## Ddx3 – RNA helicase, Rattus norvegicus [A0A0G2K9N3]

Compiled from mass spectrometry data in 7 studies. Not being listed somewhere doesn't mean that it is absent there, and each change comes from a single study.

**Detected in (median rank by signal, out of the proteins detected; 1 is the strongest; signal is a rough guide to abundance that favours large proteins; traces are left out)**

- neurointermediate lobe of pituitary [rank 780 of 7800 (1 study)]
- bone marrow mesenchymal stromal cells [rank 900 of 7300 (1 study)]
- PC12 cells [rank 670 of 3600 (1 study)]
- plantaris muscle [rank 500 of 1100 (1 study)]
- cardiomyocytes [rank 960 of 4000 (1 study)]
- heart primordium [rank 1600 of 7200 (1 study)]
- primitive heart tube [rank 2000 of 7100 (1 study)]
- hippocampus [rank 2500 of 4000 (1 study)]